**CCDC88A – coiled-coil domain containing 88A in Sus scrofa**

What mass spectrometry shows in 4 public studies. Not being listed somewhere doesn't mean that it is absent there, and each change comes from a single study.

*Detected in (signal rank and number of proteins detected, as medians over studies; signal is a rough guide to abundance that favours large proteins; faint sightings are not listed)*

* granulosa cells | rank 1400 of 4300 (1 study)
* caudate nucleus | rank 1800 of 5100 (1 study)
* cerebral cortex | rank 1800 of 4600 (1 study)
* right atrium | rank 2500 of 5200 (1 study)
* left ventricle | rank 2400 of 5000 (1 study)
* left atrium | rank 2600 of 5200 (1 study)
* right ventricle | rank 2700 of 5000 (1 study)
* pituitary gland | rank 3700 of 6400 (1 study)